## Metabolites identified in uninfiltrated Nicotiana benthamiana leaves

Nicotiana benthamiana is a tobacco relative widely used to transiently express foreign genes by infiltrating leaves with Agrobacterium. Here it hosted enzymes of the kava (Piper methysticum) pathway that makes kavalactones, the psychoactive compounds of kava, and some plants were also fed deuterium-labelled cinnamic acid. These leaves are the baseline: they were neither infiltrated nor given the labelled substrate, so they show the host's own small-molecule background.

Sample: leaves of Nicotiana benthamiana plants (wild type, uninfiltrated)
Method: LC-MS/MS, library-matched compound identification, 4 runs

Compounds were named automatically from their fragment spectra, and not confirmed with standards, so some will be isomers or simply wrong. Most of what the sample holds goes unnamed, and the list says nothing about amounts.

name	runs seen in
Anatabine	4/4
Arginine	4/4
Caffeoylputrescine	4/4
Chlorogenic acid	4/4
Glutamic acid	4/4
Glutamine	4/4
Methionine	4/4
N-Acetylglutamic acid	4/4
N-Formylkynurenine	4/4
Pantothenic acid	4/4
Quinic acid	4/4
Spermidine	4/4
Tyrosine	4/4
Feruloylputrescine	3/4
N-Acetyltryptophan	2/4

Many of the identified compounds are typical of Nicotiana leaves, including the tobacco alkaloid anatabine, chlorogenic acid and the hydroxycinnamoyl polyamine conjugates caffeoylputrescine and feruloylputrescine, which come from phenylpropanoid metabolism. The rest are mostly common amino acids and related primary metabolites such as spermidine and pantothenic acid. No kavalactones are expected in these uninfiltrated plants.